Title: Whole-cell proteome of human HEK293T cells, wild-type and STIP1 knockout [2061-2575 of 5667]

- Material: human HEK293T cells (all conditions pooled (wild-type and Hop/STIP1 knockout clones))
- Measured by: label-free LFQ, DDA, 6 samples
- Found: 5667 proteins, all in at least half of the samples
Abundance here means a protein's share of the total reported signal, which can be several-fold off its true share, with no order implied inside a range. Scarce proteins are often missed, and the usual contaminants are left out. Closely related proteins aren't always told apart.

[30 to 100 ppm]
gene name	name
A0A1W2PRB8	Cofactor required for Sp1 transcriptional activation subunit 6
AAMDC	Mth938 domain-containing protein
AAMP	Angio-associated migratory cell protein
ABCC4	ATP-binding cassette sub-family C member 4
ABHD14B	Putative protein-lysine deacylase ABHD14B
ABI1	Abl interactor 1
ACADVL	Very long-chain specific acyl-CoA dehydrogenase, mitochondrial
ACOX1	Peroxisomal acyl-coenzyme A oxidase 1
ACSL4	Long-chain-fatty-acid--CoA ligase 4
AGFG1	Arf-GAP domain and FG repeat-containing protein 1
AKAP17A	A-kinase anchor protein 17A
ALDH16A1	Aldehyde dehydrogenase family 16 member A1
ALDH1L2	Mitochondrial 10-formyltetrahydrofolate dehydrogenase
ANAPC1	Anaphase-promoting complex subunit 1
ANKHD1	Ankyrin repeat and KH domain-containing protein 1
ANKLE2	Ankyrin repeat and LEM domain-containing protein 2
ANKRD36C/ANKRD36	Ankyrin repeat domain-containing protein 36C
APOO	MICOS complex subunit MIC26
ARF4	ADP-ribosylation factor 4
ARFIP1	Arfaptin-1
ARFIP2	Arfaptin-2
ARG2	Arginase-2, mitochondrial
ARL8B	ADP-ribosylation factor-like protein 8B
ARMC6	Armadillo repeat-containing protein 6
ARPC5	Actin-related protein 2/3 complex subunit 5
ASCC3	Activating signal cointegrator 1 complex subunit 3
ASH2L	Set1/Ash2 histone methyltransferase complex subunit ASH2
ASPH	Aspartyl/asparaginyl beta-hydroxylase
ATAD1	Outer mitochondrial transmembrane helix translocase
ATG3	Ubiquitin-like-conjugating enzyme ATG3
ATL3	Atlastin-3
ATP1B1	Sodium/potassium-transporting ATPase subunit beta-1
ATP6V1C1	V-type proton ATPase subunit C 1
ATP6V1E1	V-type proton ATPase subunit E 1
ATRX	Transcriptional regulator ATRX
BABAM2	BRISC and BRCA1-A complex member 2
BACC1	BPTF-associated chromatin complex component 1
BAZ2A	Bromodomain adjacent to zinc finger domain protein 2A
BCAT1	Branched-chain-amino-acid aminotransferase, cytosolic
BCAT2	Branched-chain-amino-acid aminotransferase, mitochondrial
BCKDK	Branched-chain alpha-ketoacid dehydrogenase kinase
BCL2L13	Bcl-2-like protein 13
BCS1L	Mitochondrial chaperone BCS1
BLTP3A	Bridge-like lipid transfer protein family member 3A
BLVRA	Biliverdin reductase A
BNIP1	Vesicle transport protein SEC20
BOD1L1	Biorientation of chromosomes in cell division protein 1-like 1
BRD3	Bromodomain-containing protein 3
BROX	BRO1 domain-containing protein BROX
BUD31	Protein BUD31 homolog
C8orf33	UPF0488 protein C8orf33
CAPN1	Calpain-1 catalytic subunit
CASK	Peripheral plasma membrane protein CASK
CCDC12	Coiled-coil domain-containing protein 12
CCDC137	Coiled-coil domain-containing protein 137
CCDC22	Coiled-coil domain-containing protein 22
CCDC97	Coiled-coil domain-containing protein 97
CCNT1	Cyclin-T1
CD2BP2	CD2 antigen cytoplasmic tail-binding protein 2
CD99	CD99 antigen
CDC40	Pre-mRNA-processing factor 17
CDKAL1	Threonylcarbamoyladenosine tRNA methylthiotransferase
CDS2	Phosphatidate cytidylyltransferase 2
CETN2	Centrin-2
CFDP1	Craniofacial development protein 1
CHAF1B	Chromatin assembly factor 1 subunit B
CHCHD6	MICOS complex subunit MIC25
CHD1L	Chromodomain-helicase-DNA-binding protein 1-like
CHD7	Chromodomain-helicase-DNA-binding protein 7
CHD8	Chromodomain-helicase-DNA-binding protein 8
CHLSN	Protein cholesin
CHMP4B	Charged multivesicular body protein 4b
CIAO1	Probable cytosolic iron-sulfur protein assembly protein CIAO1
CIP2A	Protein CIP2A
CISD1	CDGSH iron-sulfur domain-containing protein 1
CLASP1	CLIP-associating protein 1
CLCC1	Chloride channel CLIC-like protein 1
CLPTM1	Putative lipid scramblase CLPTM1
CMAS	N-acylneuraminate cytidylyltransferase
CMSS1	Protein CMSS1
CNOT9	CCR4-NOT transcription complex subunit 9
COA3	Cytochrome c oxidase assembly factor 3 homolog, mitochondrial
COASY	Bifunctional coenzyme A synthase
COMMD3-BMI1	Polycomb complex protein BMI-1
COMMD9	COMM domain-containing protein 9
COPS5	COP9 signalosome complex subunit 5
COPS7A	COP9 signalosome complex subunit 7a
COQ9	Ubiquinone biosynthesis protein COQ9, mitochondrial
COTL1	Coactosin-like protein
COX7A2	Cytochrome c oxidase subunit 7A2, mitochondrial
CPSF4	Cleavage and polyadenylation specificity factor subunit 4
CPSF7	Cleavage and polyadenylation specificity factor subunit 7
CSK	Tyrosine-protein kinase CSK
CSNK2A2	Casein kinase II subunit alpha'
CUL2	Cullin-2
CWC27	Spliceosome-associated protein CWC27 homolog
CXADR	Coxsackievirus and adenovirus receptor
DACH1	Dachshund homolog 1
DAG1	Dystroglycan 1
DCAF7	DDB1- and CUL4-associated factor 7
DCPS	m7GpppX diphosphatase
DCTN4	Dynactin subunit 4
DCXR	L-xylulose reductase
DDX39A	ATP-dependent RNA helicase DDX39A
DDX49	Probable ATP-dependent RNA helicase DDX49
DECR1	2,4-dienoyl-CoA reductase [(3E)-enoyl-CoA-producing], mitochondrial
DHCR7	7-dehydrocholesterol reductase
DHRS7	Dehydrogenase/reductase SDR family member 7
DHX37	Probable ATP-dependent RNA helicase DHX37
DHX38	Pre-mRNA-splicing factor ATP-dependent RNA helicase PRP16
DHX8	ATP-dependent RNA helicase DHX8
DICER1	Endoribonuclease Dicer
DIMT1	Dimethyladenosine transferase
DKFZp686J1372	Epididymis luminal protein 189
DLGAP5	Disks large-associated protein 5
DMD	Dystrophin
DNAJC11	DnaJ homolog subfamily C member 11
DNAJC3	DnaJ homolog subfamily C member 3
DNPEP	Aspartyl aminopeptidase
DOHH	Deoxyhypusine hydroxylase
DPP3	Dipeptidyl peptidase 3
DR1	Protein Dr1
DRG2	Developmentally-regulated GTP-binding protein 2
DYNLT1	Dynein light chain Tctex-type 1
EGLN1	Egl nine homolog 1
EHMT1	Histone-lysine N-methyltransferase EHMT1
EHMT2	Histone-lysine N-methyltransferase EHMT2
EIF2AK2	Interferon-induced, double-stranded RNA-activated protein kinase
EIF2B4	
EIF2B5	Translation initiation factor eIF2B subunit epsilon
EIF4A2	Eukaryotic initiation factor 4A-II
EIF4G3	Eukaryotic translation initiation factor 4 gamma 3
ELOA	Elongin-A
ELP2	Elongator complex protein 2
EMC2	ER membrane protein complex subunit 2
EMC3	ER membrane protein complex subunit 3
EMC7	Endoplasmic reticulum membrane protein complex subunit 7
ENPP1	Ectonucleotide pyrophosphatase/phosphodiesterase family member 1
EPN1	Epsin-1
EPS15	Epidermal growth factor receptor substrate 15
ERC1	ELKS/Rab6-interacting/CAST family member 1
ERGIC1	Endoplasmic reticulum-Golgi intermediate compartment protein 1
ETHE1	Persulfide dioxygenase ETHE1, mitochondrial
EXOC1	Exocyst complex component 1
EXOC7	Exocyst complex component 7
EXOC8	Exocyst complex component 8
EXOSC3	Exosome complex component RRP40
EXOSC5	Exosome complex component RRP46
FADD	FAS-associated death domain protein
FAF1	FAS-associated factor 1
FAH	Fumarylacetoacetase
FAM114A2	Protein FAM114A2
FASTKD2	FAST kinase domain-containing protein 2, mitochondrial
FBLL1	RNA 2'-O-methyltransferase FBLL1
FERMT2	Fermitin family homolog 2
FHOD1	FH1/FH2 domain-containing protein 1
FLAD1	FAD synthase
FNDC3A	Fibronectin type-III domain-containing protein 3A
FOXK1	Forkhead box protein K1
GAA	Lysosomal alpha-glucosidase
GADD45GIP1	Large ribosomal subunit protein mL64
GBA1	Lysosomal acid glucosylceramidase
GCC2	GRIP and coiled-coil domain-containing protein 2
GCDH	Glutaryl-CoA dehydrogenase, mitochondrial
GCLM	Glutamate--cysteine ligase regulatory subunit
GDAP1	Ganglioside-induced differentiation-associated protein 1
GEMIN2	Gem-associated protein 2
GEMIN4	Gem-associated protein 4
GGH	Gamma-glutamyl hydrolase
GINS3	DNA replication complex GINS protein PSF3
GLB1	Beta-galactosidase
GMFB	Glia maturation factor beta
GNAI2	Guanine nucleotide-binding protein G(i) subunit alpha-2
GNS	N-acetylglucosamine-6-sulfatase
GOLGA2	Golgin subfamily A member 2
GOLGA3	Golgin subfamily A member 3
GOLIM4	Golgi integral membrane protein 4
GRN	Progranulin
GSN	Gelsolin
GSS	Glutathione synthetase
GSTZ1	Maleylacetoacetate isomerase
GTF3C2	General transcription factor 3C polypeptide 2
GTF3C3	General transcription factor 3C polypeptide 3
GYS1	Glycogen [starch] synthase, muscle
H1-3	Histone H1.3
HACL1	2-hydroxyacyl-CoA lyase 1
HEBP1	Heme-binding protein 1
HEBP2	Heme-binding protein 2
HEXA	Beta-hexosaminidase subunit alpha
HGH1	Protein HGH1 homolog
HLTF	Helicase-like transcription factor
HM13	Signal peptide peptidase
HMGA2	High mobility group protein HMGI-C
HMOX1	Heme oxygenase 1
HRAS	GTPase HRas
HSPBP1	Hsp70-binding protein 1
HTT	Huntingtin
IBA57	Iron-sulfur cluster assembly factor IBA57, mitochondrial
IFT27	Intraflagellar transport protein 27 homolog
IGBP1	Immunoglobulin-binding protein 1
IKBIP	Inhibitor of nuclear factor kappa-B kinase-interacting protein
IMP3	U3 small nucleolar ribonucleoprotein protein IMP3
IMP4	U3 small nucleolar ribonucleoprotein protein IMP4
IMPDH1	Inosine-5'-monophosphate dehydrogenase 1
INCENP	Inner centromere protein
INTS13	Integrator complex subunit 13
INTS3	Integrator complex subunit 3
KDM2A	Lysine-specific demethylase 2A
KHDRBS3	KH domain-containing, RNA-binding, signal transduction-associated protein 3
KIFBP	KIF-binding protein
KPNA1	Importin subunit alpha-5
KYAT3	Kynurenine--oxoglutarate transaminase 3
LAMB1	Laminin subunit beta-1
LAMP1	Lysosome-associated membrane glycoprotein 1
LAMTOR3	Ragulator complex protein LAMTOR3
LANCL1	Glutathione S-transferase LANCL1
LARP7	La-related protein 7
LASP1	LIM and SH3 domain protein 1
LCLAT1	Lysocardiolipin acyltransferase 1
LIMD1	LIM domain-containing protein 1
LIMS1	LIM and senescent cell antigen-like-containing domain protein 1
LIN28B	Protein lin-28 homolog B
LPCAT1	Lysophosphatidylcholine acyltransferase 1
LSM2	U6 snRNA-associated Sm-like protein LSm2
LSM8	U6 snRNA-associated Sm-like protein LSm8
LTV1	Protein LTV1 homolog
LYPLA2	Acyl-protein thioesterase 2
LYRM7	Complex III assembly factor LYRM7
LZTFL1	Leucine zipper transcription factor-like protein 1
M0QYT0	RRM domain-containing protein
MACO1	Macoilin
MAGOHB	Protein mago nashi homolog 2
MAK16	Protein MAK16 homolog
MAP1S	Microtubule-associated protein 1S
MAP2K1	Dual specificity mitogen-activated protein kinase kinase 1
MAP4K4	Mitogen-activated protein kinase kinase kinase kinase 4
MAP7D1	MAP7 domain-containing protein 1
MAP7D3	MAP7 domain-containing protein 3
MAPK14	Mitogen-activated protein kinase 14
MAPK3	Mitogen-activated protein kinase 3
MAPT	Microtubule-associated protein tau
MARCKSL1	MARCKS-related protein
MARK2	Serine/threonine-protein kinase MARK2
MCM3AP	Germinal-center associated nuclear protein
MED15	Mediator of RNA polymerase II transcription subunit 15
METTL3	N(6)-adenosine-methyltransferase catalytic subunit METTL3
MGA	MAX gene-associated protein
MGARP	Protein MGARP
MIA2	Melanoma inhibitory activity protein 2
MIPEP	Mitochondrial intermediate peptidase
MLEC	Malectin
MMGT1	ER membrane protein complex subunit 5
MPG	DNA-3-methyladenine glycosylase
MPP7	MAGUK p55 subfamily member 7
MPRIP	Myosin phosphatase Rho-interacting protein
MRM3	rRNA methyltransferase 3, mitochondrial
MRPL14	Large ribosomal subunit protein uL14m
MRPL16	Large ribosomal subunit protein uL16m
MRPL23	Large ribosomal subunit protein uL23m
MRPL24	Large ribosomal subunit protein uL24m
MRPL47	Large ribosomal subunit protein uL29m
MRPL53	Large ribosomal subunit protein mL53
MRPL54	Large ribosomal subunit protein mL54
MRPS11	Small ribosomal subunit protein uS11m
MRPS6	Small ribosomal subunit protein bS6m
MSI2	RNA-binding protein Musashi homolog 2
MT-CO1	Cytochrome c oxidase subunit 1
MTF2	Metal-response element-binding transcription factor 2
MTOR	Serine/threonine-protein kinase mTOR
MTPAP	Poly(A) RNA polymerase, mitochondrial
MYEF2	Myelin expression factor 2
MYO1D	Unconventional myosin-Id
NCAM1	Neural cell adhesion molecule 1
NCDN	Neurochondrin
NDRG3	Protein NDRG3
NDUFA2	NADH dehydrogenase [ubiquinone] 1 alpha subcomplex subunit 2
NDUFA3	NADH dehydrogenase [ubiquinone] 1 alpha subcomplex subunit 3
NDUFA6	NADH dehydrogenase [ubiquinone] 1 alpha subcomplex subunit 6
NDUFAF2	NADH dehydrogenase [ubiquinone] 1 alpha subcomplex assembly factor 2
NDUFAF3	NADH dehydrogenase [ubiquinone] 1 alpha subcomplex assembly factor 3
NDUFB7	NADH dehydrogenase [ubiquinone] 1 beta subcomplex subunit 7
NDUFS4	NADH dehydrogenase [ubiquinone] iron-sulfur protein 4, mitochondrial
NDUFS7	NADH dehydrogenase [ubiquinone] iron-sulfur protein 7, mitochondrial
NECAP1	Adaptin ear-binding coat-associated protein 1
NEK9	Serine/threonine-protein kinase Nek9
NELFA	Negative elongation factor A
NELFB	Negative elongation factor B
NELFCD	Negative elongation factor C/D
NELFE	Negative elongation factor E
NEMF	Ribosome quality control complex subunit NEMF
NKAP/NKAPL	NF-kappa-B-activating protein
NLE1	Notchless protein homolog 1
NLN	Neurolysin, mitochondrial
NMD3	60S ribosomal export protein NMD3
NOB1	RNA-binding protein NOB1
NOL8	Nucleolar protein 8
NOP10	H/ACA ribonucleoprotein complex subunit 3
NOP9	Nucleolar protein 9
NPTN	Neuroplastin
NSD2	Histone-lysine N-methyltransferase NSD2
NT5DC2	5'-nucleotidase domain-containing protein 2
NTMT1	N-terminal Xaa-Pro-Lys N-methyltransferase 1
NUCB2	Nucleobindin-2
NUDCD3	NudC domain-containing protein 3
NUP37	Nucleoporin Nup37
NUP58	Nucleoporin p58/p45
NUP85	Nuclear pore complex protein Nup85
OGA	Protein O-GlcNAcase
OSBPL11	Oxysterol-binding protein-related protein 11
OSTF1	Osteoclast-stimulating factor 1
OTUD6B	Deubiquitinase OTUD6B
OXA1L	Mitochondrial inner membrane protein OXA1L
OXCT1	Succinyl-CoA:3-ketoacid coenzyme A transferase 1, mitochondrial
OXSR1	Serine/threonine-protein kinase OSR1
PAK4	Serine/threonine-protein kinase PAK 4
PALLD	Palladin
PAPOLA	Poly(A) polymerase alpha
PAPSS1	Bifunctional 3'-phosphoadenosine 5'-phosphosulfate synthase 1
PBDC1	Protein PBDC1
PCBD1	Pterin-4-alpha-carbinolamine dehydratase
PCM1	Pericentriolar material 1 protein
PDCD10	Programmed cell death protein 10
PEX14	Peroxisomal membrane protein PEX14
PEX19	Peroxisomal biogenesis factor 19
PFDN1	Prefoldin subunit 1
PFN2	Profilin
PGM3	Phosphoacetylglucosamine mutase
PHF14	PHD finger protein 14
PI4KA	Phosphatidylinositol 4-kinase alpha
PINX1	PIN2/TERF1-interacting telomerase inhibitor 1
PLCG1	1-phosphatidylinositol 4,5-bisphosphate phosphodiesterase gamma-1
PLEKHA7	Pleckstrin homology domain-containing family A member 7
PLPBP	Pyridoxal phosphate homeostasis protein
PLXNB2	Plexin-B2
PM20D2	Xaa-Arg dipeptidase
PMM2	Phosphomannomutase 2
PMVK	Phosphomevalonate kinase
PNO1	RNA-binding protein PNO1
PNPO	Pyridoxine-5'-phosphate oxidase
POLD2	DNA polymerase delta subunit 2
POLR1E	DNA-directed RNA polymerase I subunit RPA49
POLR3A	DNA-directed RNA polymerase III subunit RPC1
PPFIA1	Liprin-alpha-1
PPHLN1	Periphilin 1
PPIL3	Peptidyl-prolyl cis-trans isomerase-like 3
PPM1F	Protein phosphatase 1F
PPP1R2/PPP1R2B	Protein phosphatase inhibitor 2
PPP3CA	Protein phosphatase 3 catalytic subunit alpha
PPP4R2	Serine/threonine-protein phosphatase 4 regulatory subunit 2
PRCC	Proline-rich protein PRCC
PREPL	Prolyl endopeptidase-like
PRKRA	Interferon-inducible double-stranded RNA-dependent protein kinase activator A
PRMT3	Protein arginine N-methyltransferase 3
PRPF38B	Pre-mRNA-splicing factor 38B
PRPSAP1	Phosphoribosyl pyrophosphate synthase-associated protein 1
PSMF1	Proteasome inhibitor PI31 subunit
PSPH	Phosphoserine phosphatase
PTMS	Parathymosin
PTPA	Serine/threonine-protein phosphatase 2A activator
PTRH2	Peptidyl-tRNA hydrolase 2, mitochondrial
PURA	Transcriptional activator protein Pur-alpha
PUS1	Pseudouridylate synthase 1 homolog
PYM1	Partner of Y14 and mago
QPRT	Nicotinate-nucleotide pyrophosphorylase [carboxylating]
QRSL1	Glutamyl-tRNA(Gln) amidotransferase subunit A, mitochondrial
RAB13	Ras-related protein Rab-13
RAB21	Ras-related protein Rab-21
RAB35	Ras-related protein Rab-35
RAB3GAP2	Rab3 GTPase-activating protein non-catalytic subunit
RAB6A	Ras-related protein Rab-6A
RABEP1	Rab GTPase-binding effector protein 1
RACGAP1	Rac GTPase-activating protein 1
RAI14	Ankycorbin
RBM42	RNA-binding protein 42
RBM6	RNA-binding protein 6
RDH11	Retinol dehydrogenase 11
RECQL	ATP-dependent DNA helicase Q1
REPS1	RalBP1-associated Eps domain-containing protein 1
RIDA	2-iminobutanoate/2-iminopropanoate deaminase
RMDN3	Regulator of microtubule dynamics protein 3
RNASEH2A	Ribonuclease H2 subunit A
RNASEH2B	Ribonuclease H2 subunit B
RNASET2	Ribonuclease T2
RNF114	E3 ubiquitin-protein ligase RNF114
RNF126	E3 ubiquitin-protein ligase RNF126
RPE	Ribulose-phosphate 3-epimerase
RPF1	Ribosome production factor 1
RPL37A	Large ribosomal subunit protein eL43
RPS27L	Ribosomal protein eS27-like
RPS6KA3	Ribosomal protein S6 kinase alpha-3
RRM2	Ribonucleoside-diphosphate reductase subunit M2
RRP7A	Ribosomal RNA-processing protein 7 homolog A
RTF1	RNA polymerase-associated protein RTF1 homolog
RTN3	Reticulon-3
RUFY1	RUN and FYVE domain-containing protein 1
S100A10	Protein S100-A10
S100A13	Protein S100-A13
SAAL1	Protein SAAL1
SCARB2	Lysosome membrane protein 2
SCD	Stearoyl-CoA desaturase
SCO1	Protein SCO1 homolog, mitochondrial
SCO2	Protein SCO2 homolog, mitochondrial
SCRN1	Secernin-1
SCYL1	N-terminal kinase-like protein
SDAD1	Protein SDA1 homolog
SDCBP	Syntenin-1
SEC23B	Protein transport protein Sec23B
SEC62	Translocation protein SEC62
SELENBP1	Methanethiol oxidase
SENP3	Sentrin-specific protease 3
SEPTIN6	Septin-6
SEPTIN8	Septin-8
SKIC3	Superkiller complex protein 3
SLC25A22	Mitochondrial glutamate carrier 1
SLC27A4	Long-chain fatty acid transport protein 4
SLC29A1	Equilibrative nucleoside transporter 1
SLC35A4	SLC35A4 upstream open reading frame protein
SMAD4	Mothers against decapentaplegic homolog 4
SMARCD2	SWI/SNF-related matrix-associated actin-dependent regulator of chromatin subfamily D member 2
SMN1	Survival motor neuron protein
SNAP29	Synaptosomal-associated protein 29
SNRPN/SNRPB	Small nuclear ribonucleoprotein-associated protein N
SNX27	Sorting nexin-27
SNX3	Sorting nexin-3
SOAT1	Sterol O-acyltransferase 1
SP1	Transcription factor Sp1
SPC24	Kinetochore protein Spc24
SPCS2	Signal peptidase complex subunit 2
SQSTM1	Sequestosome-1
SRFBP1	Serum response factor-binding protein 1
SRP19	Signal recognition particle 19 kDa protein
SSU72	RNA polymerase II subunit A C-terminal domain phosphatase SSU72
STAT1	Signal transducer and activator of transcription 1-alpha/beta
STRN3	Striatin-3
STT3B	Dolichyl-diphosphooligosaccharide--protein glycosyltransferase subunit STT3B
STX5	Syntaxin-5
STXBP3	Syntaxin-binding protein 3
SUMF2	Inactive C-alpha-formylglycine-generating enzyme 2
SUPT4H1	Transcription elongation factor SPT4
TAB1	TGF-beta-activated kinase 1 and MAP3K7-binding protein 1
TACC3	Transforming acidic coiled-coil-containing protein 3
TASOR	Protein TASOR
TBC1D10B	TBC1 domain family member 10B
TBCD	Tubulin-specific chaperone D
TBL1XR1	F-box-like/WD repeat-containing protein TBL1XR1
TERF2	Telomeric repeat-binding factor 2
TFIP11	Tuftelin-interacting protein 11
THYN1	Thymocyte nuclear protein 1
TIA1	Cytotoxic granule associated RNA binding protein TIA1
TJP2	Tight junction protein 2
TM9SF3	Transmembrane 9 superfamily member 3
TMED5	Transmembrane emp24 domain-containing protein 5
TMEM205	Transmembrane protein 205
TMEM209	Transmembrane protein 209
TMEM33	Transmembrane protein 33
TNKS1BP1	182 kDa tankyrase-1-binding protein
TOM1	Target of Myb1 membrane trafficking protein
TOMM6	Mitochondrial import receptor subunit TOM6 homolog
TPD52	Tumor protein D52
TPM1	Tropomyosin 1
TRAPPC3	Trafficking protein particle complex subunit 3
TRIP13	Pachytene checkpoint protein 2 homolog
TRRAP	Transformation/transcription domain-associated protein
TSPO	Translocator protein
TTF2	Transcription termination factor 2
TTN	Titin
TUBGCP2	Gamma-tubulin complex component 2
TWF1	Twinfilin-1
TXNRD2	Thioredoxin reductase 2, mitochondrial
TYMS	Thymidylate synthase
UBE2C	Ubiquitin-conjugating enzyme E2 C
UBE2V2	Ubiquitin-conjugating enzyme E2 variant 2
UBFD1	Ubiquitin domain-containing protein UBFD1
UBL4A	Ubiquitin-like protein 4A
UBL5	Ubiquitin-like protein 5
UBQLN2	Ubiquilin-2
UBR5	E3 ubiquitin-protein ligase UBR5
UBXN4	UBX domain-containing protein 4
UBXN7	UBX domain-containing protein 7
UCK2	Uridine-cytidine kinase 2
UFD1	Ubiquitin recognition factor in ER-associated degradation protein 1
UGDH	UDP-glucose 6-dehydrogenase
UGP2	UTP--glucose-1-phosphate uridylyltransferase
UIMC1	BRCA1-A complex subunit RAP80
URB2	Unhealthy ribosome biogenesis protein 2 homolog
USP11	Ubiquitin carboxyl-terminal hydrolase 11
USP15	Ubiquitin carboxyl-terminal hydrolase 15
USP19	Ubiquitin carboxyl-terminal hydrolase
USP24	Ubiquitin carboxyl-terminal hydrolase 24
USP48	Ubiquitin carboxyl-terminal hydrolase 48
UTP6	U3 small nucleolar RNA-associated protein 6 homolog
VAMP7	Vesicle-associated membrane protein 7
VIRMA	Protein virilizer homolog
VPS18	Vacuolar protein sorting-associated protein 18 homolog
WAPL	Wings apart-like protein homolog
WARS2	Tryptophan--tRNA ligase, mitochondrial
WASHC2A	WASH complex subunit 2A
WDR48	WD repeat-containing protein 48
WDR82	WD repeat-containing protein 82
XPC	DNA repair protein complementing XP-C cells
XPNPEP3	Xaa-Pro aminopeptidase 3
XRCC1	DNA repair protein XRCC1
YAP1	Transcriptional coactivator YAP1
YES1	Tyrosine-protein kinase Yes
YTHDC1	YTH domain-containing protein 1
YTHDC2	3'-5' RNA helicase YTHDC2
YTHDF3	YTH domain-containing family protein 3
ZC3HAV1L	Zinc finger CCCH-type antiviral protein 1-like
ZMYM3	Zinc finger MYM-type protein 3
ZMYND8	Zinc finger MYND-type containing 8
ZNF22	Zinc finger protein 22
ZNF280C	Zinc finger protein 280C
ZNF346	Zinc finger protein 346
ZNF384	Zinc finger protein 384
ZRANB2	Zinc finger Ran-binding domain-containing protein 2